**Calpain small subunit 1 (CAPNS1), Felis catus**

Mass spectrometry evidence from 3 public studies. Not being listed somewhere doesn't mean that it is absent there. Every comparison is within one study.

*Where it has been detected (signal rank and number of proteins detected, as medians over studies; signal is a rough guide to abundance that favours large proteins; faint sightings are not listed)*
connective tissue | no. 220 of 1800 (1 study)
blood serum | no. 230 of 1600 (1 study)
skeletal muscle | no. 490 of 2100 (1 study)
oocytes | no. 1700 of 3200 (1 study)